Title: Proteins in the sheared cell-surface (pilus) fraction of Synechocystis sp. PCC 6803 PilA1(T77C) reference strain (1 to 401 of 1604)

Synechocystis sp. PCC 6803 cells carrying a cysteine-substituted major pilin (PilA1 T77C) were grown on glucose-supplemented agar plates, resuspended in buffer and vortexed to shear off surface appendages. After removing the cells by centrifugation, proteins in the supernatant were precipitated with ammonium sulfate. Type IV pili are filaments built mainly from the major pilin PilA1, with minor pilins that prime assembly and are needed for DNA uptake and surface motility.

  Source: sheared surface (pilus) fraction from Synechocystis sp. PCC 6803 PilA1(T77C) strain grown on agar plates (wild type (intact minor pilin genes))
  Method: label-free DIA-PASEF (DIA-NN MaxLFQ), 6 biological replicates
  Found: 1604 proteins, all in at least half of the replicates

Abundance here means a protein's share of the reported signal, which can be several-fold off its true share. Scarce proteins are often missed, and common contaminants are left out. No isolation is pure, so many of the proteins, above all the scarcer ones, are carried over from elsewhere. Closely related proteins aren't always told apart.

1. sll0654 (Alkaline phosphatase) [7%]
2. sll0656 [6.1%]
3. sll0721 (Leukotoxin LtA) [5.1%]
4. sll1694 [5%]
5. cpcB (C-phycocyanin beta subunit) [3.6%]
6. apcA (Allophycocyanin alpha chain) [3%]
7. cpcA (C-phycocyanin alpha subunit) [2%]
8. apcB (Allophycocyanin beta chain) [1.7%]
9. cpcG (Phycobilisome rod-core linker polypeptide CpcG) [1.6%]
10. futA2 (Iron uptake protein A2) [1.6%]
11. slr1704 (Slr1704 protein) [1.5%]
12. sll0319 (Sll0319 protein) [1.5%]
13. glnB (Nitrogen regulatory protein P-II) [1.3%]
14. cpcC1 (Phycobilisome 32.1 kDa linker polypeptide, phycocyanin-associated, rod 1) [1.2%]
15. slr1247 [1.1%]
16. slr1963 (Orange carotenoid-binding protein) [0.97%]
17. psaD (Photosystem I reaction center subunit II) [0.93%]
18. psbO (Photosystem II extrinsic protein O) [0.9%]
19. cpcC2 (Phycobilisome 32.1 kDa linker polypeptide, phycocyanin-associated, rod 2) [0.88%]
20. sll0588 (Sll0588 protein) [0.86%]
21. sll0680 [0.75%]
22. sll1338 (Sll1338 protein) [0.7%]
23. petE (Plastocyanin) [0.69%]
24. trxA (Thioredoxin) [0.67%]
25. groES (Co-chaperonin GroES) [0.66%]
26. apcC (Phycobilisome 7.8 kDa linker polypeptide, allophycocyanin-associated, core) [0.66%]
27. slr1198 (Rehydrin) [0.66%]
28. sll1009 [0.66%]
29. psbV (Photosystem II extrinsic protein V) [0.64%]
30. futA1 (Iron uptake protein A1) [0.59%]
31. slr1908 (Slr1908 protein) [0.58%]
32. psaE (Photosystem I reaction center subunit IV) [0.55%]
33. groEL1 (Chaperonin GroEL 1) [0.53%]
34. ccmK2 (Carboxysome shell protein CcmK2) [0.53%]
35. sll1762 (Sll1762 protein) [0.51%]
36. sll1549 (Sll1549 protein) [0.51%]
37. ccmK1 (Carboxysome shell protein CcmK1) [0.48%]
38. slr1403 (Slr1403 protein) [0.47%]
39. cpcD (Phycobilisome 8.9 kDa linker polypeptide, phycocyanin-associated, rod) [0.47%]
40. slr0447 [0.42%]
41. sll1070 [0.4%]
42. apcF (Allophycocyanin subunit beta-18) [0.39%]
43. apcE (Phycobiliprotein ApcE) [0.39%]
44. nrtA (Nitrate/nitrite binding protein NrtA) [0.39%]
45. slr1744 [0.38%]
46. glnA (Glutamine synthetase) [0.37%]
47. slr0168 (Slr0168 protein) [0.37%]
48. sll1785 (Sll1785 protein) [0.37%]
49. cbbL (Ribulose bisphosphate carboxylase large chain) [0.37%]
50. cbbS (Ribulose bisphosphate carboxylase small subunit) [0.36%]
51. gap2 (Glyceraldehyde-3-phosphate dehydrogenase 2) [0.35%]
52. slr0924 (Slr0924 protein) [0.34%]
53. sll0723 (Sll0723 protein) [0.31%]
54. sll0314 (Sll0314 protein) [0.29%]
55. slr0769 (Slr0769 protein) [0.29%]
56. sll0293 (Sll0293 protein) [0.29%]
57. groEL2 (Chaperonin GroEL 2) [0.29%]
58. fbaA (Fructose-bisphosphate aldolase class 2) [0.29%]
59. apcD (Allophycocyanin subunit alpha-B) [0.29%]
60. slr1751 [0.28%]
61. gnd (6-phosphogluconate dehydrogenase, decarboxylating) [0.28%]
62. dnaK2 (Chaperone protein DnaK2) [0.27%]
63. sll1873 (Sll1873 protein) [0.26%]
64. sll0224 (Sll0224 protein) [0.26%]
65. rplL (Large ribosomal subunit protein bL12) [0.26%]
66. slr1852 (Slr1852 protein) [0.26%]
67. sll1621 (Peroxiredoxin sll1621) [0.26%]
68. tuf (Elongation factor Tu) [0.25%]
69. rpsE (Small ribosomal subunit protein uS5) [0.25%]
70. eno (Enolase) [0.24%]
71. petH (Ferredoxin--NADP reductase) [0.24%]
72. sll1306 (Sll1306 protein) [0.23%]
73. slr1722 [0.23%]
74. prk (Phosphoribulokinase) [0.23%]
75. atpA (ATP synthase subunit alpha) [0.22%]
76. slr2094 (D-fructose 1,6-bisphosphatase class 2/sedoheptulose 1,7-bisphosphatase) [0.22%]
77. sll1891 (Sll1891 protein) [0.22%]
78. slr0442 (Slr0442 protein) [0.2%]
79. sll1130 (Sll1130 protein) [0.2%]
80. psbU (Photosystem II extrinsic protein U) [0.2%]
81. sll0470 (Sll0470 protein) [0.2%]
82. rpsL (Small ribosomal subunit protein uS12) [0.2%]
83. pgk (Phosphoglycerate kinase) [0.2%]
84. sll1406 [0.19%]
85. mrgA (Protein MrgA) [0.19%]
86. hpf (Ribosome hibernation promotion factor) [0.19%]
87. lexA (Transcription regulator LexA) [0.19%]
88. hup (DNA-binding protein HU) [0.19%]
89. sll0227 (Probable peptidyl-prolyl cis-trans isomerase sll0227) [0.18%]
90. psaC (Photosystem I iron-sulfur center) [0.18%]
91. slr2025 (Slr2025 protein) [0.18%]
92. rplE (Large ribosomal subunit protein uL5) [0.18%]
93. atpD (ATP synthase subunit beta) [0.18%]
94. psb28 (Photosystem II reaction center Psb28 protein) [0.18%]
95. rplK (Large ribosomal subunit protein uL11) [0.18%]
96. sll1358 (Sll1358 protein) [0.18%]
97. frr (Ribosome-recycling factor) [0.17%]
98. sll1559 (Soluble hydrogenase 42 kD subunit) [0.17%]
99. rpsD (Small ribosomal subunit protein uS4) [0.16%]
100. rpsO (Small ribosomal subunit protein uS15) [0.16%]
101. slr1485 (Slr1485 protein) [0.16%]
102. slr1841 (Slr1841 protein) [0.16%]
103. sll0172 (Sll0172 protein) [0.15%]
104. sll1507 (Sll1507 protein) [0.15%]
105. sll1835 (Sll1835 protein) [0.15%]
106. sll0858 (Sll0858 protein) [0.15%]
107. ilvC (Ketol-acid reductoisomerase (NADP(+))) [0.15%]
108. rpsG (Small ribosomal subunit protein uS7) [0.15%]
109. rplI (Large ribosomal subunit protein bL9) [0.14%]
110. hemE (Uroporphyrinogen decarboxylase) [0.14%]
111. sodB (Superoxide dismutase [Fe]) [0.14%]
112. slr1854 (Slr1854 protein) [0.14%]
113. sll1892 (Sll1892 protein) [0.14%]
114. rplQ (Large ribosomal subunit protein bL17) [0.13%]
115. ahcY (Adenosylhomocysteinase) [0.13%]
116. psaA (Photosystem I P700 chlorophyll a apoprotein A1) [0.13%]
117. sll1106 (Sll1106 protein) [0.13%]
118. slr1931 (Slr1931 protein) [0.13%]
119. sll1307 (Sll1307 protein) [0.13%]
120. bfrA (Bacterial ferritin) [0.13%]
121. slr0420 (Slr0420 protein) [0.13%]
122. slr2005 (Slr2005 protein) [0.13%]
123. rpsM (Small ribosomal subunit protein uS13) [0.12%]
124. slr1277 [0.12%]
125. lpdA (Dihydrolipoyl dehydrogenase) [0.12%]
126. rpsH (Small ribosomal subunit protein uS8) [0.12%]
127. sll1654 (Universal stress protein Sll1654) [0.12%]
128. sll1784 (Sll1784 protein) [0.12%]
129. slr1227 [0.12%]
130. sll0381 (Sll0381 protein) [0.12%]
131. serA (D-3-phosphoglycerate dehydrogenase) [0.11%]
132. slr1270 (Slr1270 protein) [0.11%]
133. sll1695 [0.11%]
134. slr0111 (Slr0111 protein) [0.11%]
135. hhoA (Putative serine protease HhoA) [0.11%]
136. slr1761 [0.11%]
137. clpR (Putative ATP-dependent Clp protease proteolytic subunit-like) [0.11%]
138. slr2101 (Slr2101 protein) [0.1%]
139. sll1089 (Sll1089 protein) [0.1%]
140. sll1514 [0.1%]
141. slr0250 (Slr0250 protein) [0.1%]
142. sll0051 (Sll0051 protein) [0.1%]
143. slr1150 (Slr1150 protein) [0.1%]
144. chr1_93138 [0.098%]
145. psaL (Photosystem I reaction center subunit XI) [0.097%]
146. rplR (Large ribosomal subunit protein uL18) [0.097%]
147. tsf (Elongation factor Ts) [0.097%]
148. vipp1 (Membrane-associated protein Vipp1) [0.096%]
149. chr1_11522 [0.096%]
150. sll0359 (Sll0359 protein) [0.094%]
151. sll0726 [0.094%]
152. gap1 (Glyceraldehyde-3-phosphate dehydrogenase 1) [0.094%]
153. slr0581 (Slr0581 protein) [0.093%]
154. sll1837 (Sll1837 protein) [0.093%]
155. rpsJ (Small ribosomal subunit protein uS10) [0.092%]
156. efp (Elongation factor P) [0.09%]
157. dapL (LL-diaminopimelate aminotransferase) [0.089%]
158. rplS (Large ribosomal subunit protein bL19) [0.089%]
159. glgC (Glucose-1-phosphate adenylyltransferase) [0.089%]
160. slr1331 [0.089%]
161. slr1940 (Slr1940 protein) [0.089%]
162. rplM (Large ribosomal subunit protein uL13) [0.088%]
163. slr2144 (Slr2144 protein) [0.088%]
164. ssr1600 (Ssr1600 protein) [0.088%]
165. psaB (Photosystem I P700 chlorophyll a apoprotein A2) [0.087%]
166. ssb (Single-stranded DNA-binding protein 1) [0.087%]
167. rpsS (Small ribosomal subunit protein uS19) [0.087%]
168. slr0708 (Slr0708 protein) [0.087%]
169. slr1855 (Slr1855 protein) [0.085%]
170. drgA (Protein DrgA) [0.084%]
171. slr1251 (Peptidyl-prolyl cis-trans isomerase slr1251) [0.083%]
172. psbD (Photosystem II D2 protein) [0.083%]
173. ccmM (Carboxysome assembly protein CcmM) [0.081%]
174. rpsB (Small ribosomal subunit protein uS2) [0.081%]
175. slr1859 (Anti-sigma factor antagonist) [0.08%]
176. slr0453 (Probable phosphoketolase) [0.08%]
177. sll0173 (Virginiamycin B lyase) [0.08%]
178. sll0781 (Sll0781 protein) [0.077%]
179. slr1506 (Slr1506 protein) [0.077%]
180. sll0408 (Putative thylakoid lumen peptidyl-prolyl cis-trans isomerase sll0408) [0.074%]
181. hemC (Porphobilinogen deaminase) [0.073%]
182. ssl1972 (UPF0367 protein ssl1972) [0.073%]
183. slr1266 (Slr1266 protein) [0.072%]
184. fabG (3-oxoacyl-[acyl-carrier-protein] reductase) [0.071%]
185. slr0244 (Slr0244 protein) [0.07%]
186. hemL (Glutamate-1-semialdehyde 2,1-aminomutase) [0.069%]
187. isiB (Flavodoxin) [0.069%]
188. ssr2998 [0.069%]
189. rpoB (DNA-directed RNA polymerase subunit beta) [0.069%]
190. ndk (Nucleoside diphosphate kinase) [0.068%]
191. sll1298 (Putative carboxymethylenebutenolidase) [0.068%]
192. sll0934 [0.068%]
193. rpmB (Large ribosomal subunit protein bL28) [0.067%]
194. sll0020 [0.066%]
195. ssr1480 (RNA-binding protein) [0.065%]
196. cynS (Cyanate hydratase) [0.065%]
197. psbB (Photosystem II CP47 reaction center protein) [0.064%]
198. rplB (Large ribosomal subunit protein uL2) [0.064%]
199. ilvD (Dihydroxy-acid dehydratase) [0.063%]
200. chr1_302301 [0.062%]
201. slr0897 (Endoglucanase) [0.062%]
202. sll0430 [0.062%]
203. ppc (Phosphoenolpyruvate carboxylase) [0.062%]
204. sll0395 (phosphoglycerate mutase (2,3-diphosphoglycerate-dependent)) [0.061%]
205. slr2071 (Slr2071 protein) [0.061%]
206. phaP (Phasin PhaP) [0.061%]
207. slr1160 (Slr1160 protein) [0.061%]
208. slr0821 (Putative sulfur carrier protein slr0821) [0.061%]
209. tig (Trigger factor) [0.06%]
210. adk1 (Adenylate kinase 1) [0.06%]
211. ssl3364 (Ssl3364 protein) [0.059%]
212. rpmC (Large ribosomal subunit protein uL29) [0.059%]
213. slr1173 (Slr1173 protein) [0.058%]
214. atpG (ATP synthase gamma chain) [0.057%]
215. slr0841 (Slr0841 protein) [0.056%]
216. rpsQ (Small ribosomal subunit protein uS17) [0.056%]
217. sat (Sulfate adenylyltransferase) [0.056%]
218. sll1721 [0.056%]
219. glyA (Serine hydroxymethyltransferase) [0.056%]
220. sll1483 (Protein sll1483) [0.055%]
221. zwf (Glucose-6-phosphate 1-dehydrogenase) [0.055%]
222. argG (Argininosuccinate synthase) [0.055%]
223. rpsC (Small ribosomal subunit protein uS3) [0.055%]
224. rpsU (Small ribosomal subunit protein bS21) [0.054%]
225. sll0915 [0.054%]
226. rplO (Large ribosomal subunit protein uL15) [0.054%]
227. slr0483 (Slr0483 protein) [0.054%]
228. sll0837 (Sll0837 protein) [0.053%]
229. sll0623 (Sll0623 protein) [0.052%]
230. rpoA (DNA-directed RNA polymerase subunit alpha) [0.052%]
231. katG (Catalase-peroxidase) [0.052%]
232. sll5034 (Sll5034 protein) [0.051%]
233. slr1928 (Slr1928 protein) [0.051%]
234. slr0659 [0.051%]
235. sll1188 (Sll1188 protein) [0.051%]
236. slr5088 (Slr5088 protein) [0.051%]
237. slr0051 [0.051%]
238. rplA (Large ribosomal subunit protein uL1) [0.051%]
239. argD (Acetylornithine aminotransferase) [0.051%]
240. pgi (Glucose-6-phosphate isomerase) [0.05%]
241. grpE (Protein GrpE) [0.049%]
242. slr1409 (WD repeat-containing protein slr1409) [0.049%]
243. slr0013 (Slr0013 protein) [0.049%]
244. rplV (Large ribosomal subunit protein uL22) [0.049%]
245. sll1951 (S-layer protein) [0.048%]
246. sll1783 (Uncharacterized protein sll1783) [0.048%]
247. sll1380 (Sll1380 protein) [0.048%]
248. sll1213 [0.048%]
249. sll1532 (Sll1532 protein) [0.048%]
250. slr0431 (Slr0431 protein) [0.047%]
251. rps1A (Small ribosomal subunit protein bS1A) [0.047%]
252. slr1753 (Slr1753 protein) [0.047%]
253. rpiA (Ribose-5-phosphate isomerase A) [0.046%]
254. fusA (Elongation factor G 1) [0.046%]
255. rpsP (Small ribosomal subunit protein bS16) [0.046%]
256. sll0576 (HrEpiB) [0.046%]
257. gpx2 (Hydroperoxy fatty acid reductase Gpx2) [0.046%]
258. cpcS1 (Chromophore lyase CpcS/CpeS 1) [0.046%]
259. sll0320 [0.045%]
260. sll0645 (Sll0645 protein) [0.045%]
261. sll1830 (Sll1830 protein) [0.045%]
262. slr1763 (Slr1763 protein) [0.045%]
263. sll0274 (Sll0274 protein) [0.045%]
264. sll0529 (Sll0529 protein) [0.045%]
265. aspC (Aspartate aminotransferase) [0.045%]
266. slr1232 (Slr1232 protein) [0.044%]
267. hemB (Delta-aminolevulinic acid dehydratase) [0.044%]
268. pnp (Polyribonucleotide nucleotidyltransferase) [0.044%]
269. slr0898 [0.044%]
270. ureB (Urease subunit beta) [0.044%]
271. kdpB (Potassium-transporting ATPase ATP-binding subunit) [0.044%]
272. gdhA (NADP-specific glutamate dehydrogenase) [0.044%]
273. slr0193 (RNA-binding protein) [0.044%]
274. pepA (Probable cytosol aminopeptidase) [0.043%]
275. slr0280 (Slr0280 protein) [0.043%]
276. pstB1 (Phosphate import ATP-binding protein PstB 1) [0.043%]
277. rpoC2 (DNA-directed RNA polymerase subunit beta') [0.043%]
278. ssl2595 (Ssl2595 protein) [0.043%]
279. slr1772 (Slr1772 protein) [0.043%]
280. chr1_265240 [0.043%]
281. sll1491 (Uncharacterized WD repeat-containing protein sll1491) [0.043%]
282. slr0607 (Slr0607 protein) [0.042%]
283. psb27 (Photosystem II lipoprotein Psb27) [0.042%]
284. glgP (Glycogen phosphorylase) [0.041%]
285. rpsR (Small ribosomal subunit protein bS18) [0.041%]
286. psaF (Photosystem I reaction center subunit III) [0.041%]
287. slr0552 (Slr0552 protein) [0.04%]
288. slr0967 (Slr0967 protein) [0.04%]
289. rplX (Large ribosomal subunit protein uL24) [0.04%]
290. slr0942 (Aldo/keto reductase slr0942) [0.04%]
291. sll1667 [0.039%]
292. slr1406 (Slr1406 protein) [0.039%]
293. phaB (Acetoacetyl-CoA reductase) [0.039%]
294. slr1668 (Slr1668 protein) [0.039%]
295. slr1794 (Slr1794 protein) [0.039%]
296. slr1410 (Uncharacterized WD repeat-containing protein slr1410) [0.038%]
297. opcA (Putative OxPP cycle protein OpcA) [0.038%]
298. icd (Isocitrate dehydrogenase [NADP]) [0.038%]
299. slr1853 (Slr1853 protein) [0.038%]
300. ssl0242 (Ssl0242 protein) [0.038%]
301. rplC (Large ribosomal subunit protein uL3) [0.038%]
302. slr0476 (Slr0476 protein) [0.037%]
303. ccmK4 (Carboxysome shell protein CcmK4) [0.037%]
304. slr5005 (Slr5005 protein) [0.037%]
305. slr2004 (Slr2004 protein) [0.037%]
306. fda (Fructose-bisphosphate aldolase class 1) [0.037%]
307. rpmA (Large ribosomal subunit protein bL27) [0.037%]
308. sll0997 (Probable thylakoid lumen protein sll0997) [0.037%]
309. slr0288 [0.036%]
310. cpcT (Chromophore lyase CpcT/CpeT) [0.036%]
311. slr2024 (CheY subfamily) [0.036%]
312. slr2048 (Slr2048 protein) [0.036%]
313. fbp (Fructose-1,6-bisphosphatase class 1) [0.036%]
314. por (Light-dependent protochlorophyllide reductase) [0.035%]
315. slr1028 (Slr1028 protein) [0.035%]
316. rpe (Ribulose-phosphate 3-epimerase) [0.035%]
317. rplD (Large ribosomal subunit protein uL4) [0.034%]
318. aroC (Chorismate synthase) [0.034%]
319. rpoC1 (DNA-directed RNA polymerase subunit gamma) [0.034%]
320. sll0301 (Sll0301 protein) [0.034%]
321. sll0141 (Sll0141 protein) [0.034%]
322. sll1961 (Sll1961 protein) [0.034%]
323. slr1020 [0.034%]
324. purB (Adenylosuccinate lyase) [0.033%]
325. sll0595 (Sll0595 protein) [0.033%]
326. purH (Bifunctional purine biosynthesis protein PurH) [0.033%]
327. slr1273 (Slr1273 protein) [0.033%]
328. sll0022 (Sll0022 protein) [0.033%]
329. slr0695 (Slr0695 protein) [0.033%]
330. sll1841 [0.033%]
331. slr1236 (Slr1236 protein) [0.033%]
332. rpsT (Small ribosomal subunit protein bS20) [0.032%]
333. ssl2874 (Putative regulatory protein ssl2874) [0.032%]
334. slr1263 (Slr1263 protein) [0.032%]
335. slr1600 (Slr1600 protein) [0.032%]
336. argJ (Arginine biosynthesis bifunctional protein ArgJ) [0.032%]
337. valS (Valine--tRNA ligase) [0.032%]
338. ftsZ (Cell division protein FtsZ) [0.032%]
339. tpiA (Triosephosphate isomerase) [0.031%]
340. rplP (Large ribosomal subunit protein uL16) [0.031%]
341. slr1624 (Slr1624 protein) [0.031%]
342. sll1080 (Sll1080 protein) [0.031%]
343. slr1407 (Slr1407 protein) [0.031%]
344. sll0180 (Sll0180 protein) [0.03%]
345. psbC (Photosystem II CP43 reaction center protein) [0.03%]
346. chlP (Geranylgeranyl diphosphate reductase) [0.03%]
347. slr1127 (Slr1127 protein) [0.03%]
348. sll0830 (Elongation factor G-like protein) [0.03%]
349. slr0387 [0.029%]
350. slr0038 (Slr0038 protein) [0.029%]
351. slr0161 [0.029%]
352. nusG (Transcription termination/antitermination protein NusG) [0.029%]
353. sll1680 (peptide-methionine (R)-S-oxide reductase) [0.029%]
354. chr1_89481 [0.029%]
355. pgl (6-phosphogluconolactonase) [0.029%]
356. rpsK (Small ribosomal subunit protein uS11) [0.028%]
357. slr0001 (Slr0001 protein) [0.028%]
358. slr1128 (Uncharacterized protein slr1128) [0.028%]
359. rps1b (Small ribosomal subunit protein bS1B) [0.028%]
360. sll0067 [0.028%]
361. slr1958 (Slr1958 protein) [0.028%]
362. cphA (Cyanophycin synthetase) [0.028%]
363. carB (Carbamoyl phosphate synthase large chain) [0.027%]
364. slr2123 (D-isomer specific 2-hydroxyacid dehydrogenase family) [0.027%]
365. asnS (Asparagine--tRNA ligase) [0.027%]
366. slr1363 (Slr1363 protein) [0.027%]
367. sll0183 (Sll0183 protein) [0.027%]
368. hemF (Oxygen-dependent coproporphyrinogen-III oxidase) [0.027%]
369. clpP3 (Probable ATP-dependent Clp protease proteolytic subunit 3) [0.027%]
370. slr1900 (Slr1900 protein) [0.027%]
371. slr0600 (Slr0600 protein) [0.026%]
372. sll0822 (Sll0822 protein) [0.026%]
373. rplN (Large ribosomal subunit protein uL14) [0.026%]
374. ssl0467 (Ssl0467 protein) [0.026%]
375. slr0719 (Slr0719 protein) [0.026%]
376. slr1513 (Membrane-associated protein slr1513) [0.026%]
377. argC (N-acetyl-gamma-glutamyl-phosphate reductase) [0.026%]
378. ilvE (Probable branched-chain-amino-acid aminotransferase) [0.026%]
379. gpmI (2,3-bisphosphoglycerate-independent phosphoglycerate mutase) [0.025%]
380. slr0334 (Slr0334 protein) [0.025%]
381. sll1304 (Probable ketose 3-epimerase) [0.025%]
382. slr1608 (Uncharacterized protein slr1608) [0.025%]
383. slr0364 (Slr0364 protein) [0.025%]
384. sphX (Protein SphX) [0.025%]
385. gltS (Ferredoxin-dependent glutamate synthase 2) [0.025%]
386. gltB (Ferredoxin-dependent glutamate synthase 1) [0.025%]
387. ycf48 (Photosystem II assembly lipoprotein Ycf48) [0.025%]
388. sll1370 [0.025%]
389. ssl0352 (Ssl0352 protein) [0.025%]
390. slr0006 (L-threonylcarbamoyladenylate synthase) [0.025%]
391. gatB (Aspartyl/glutamyl-tRNA(Asn/Gln) amidotransferase subunit B) [0.025%]
392. sll1283 [0.025%]
393. slr0112 (Slr0112 protein) [0.024%]
394. fabI (Enoyl-[acyl-carrier-protein] reductase [NADH] FabI) [0.024%]
395. slr1619 (Slr1619 protein) [0.024%]
396. slr1367 [0.024%]
397. rpoZ (DNA-directed RNA polymerase subunit omega) [0.023%]
398. slr1944 (Slr1944 protein) [0.023%]
399. slr1924 (D-alanyl-D-alanine carboxypeptidase) [0.023%]
400. rpsI (Small ribosomal subunit protein uS9) [0.023%]
401. atpC (ATP synthase epsilon chain) [0.023%]

The major pilin PilA1 (sll1694) ranks near the top, together with extracellular or periplasmic proteins such as alkaline phosphatase, a leukotoxin-like protein and the iron-binding proteins FutA1 and FutA2. Phycobiliproteins, photosystem subunits, chaperones and metabolic enzymes are also abundant; they most likely come from lysed cells, so this is a crude surface fraction rather than purified pili. The six replicates are three biological replicates, each processed twice as technical replicates.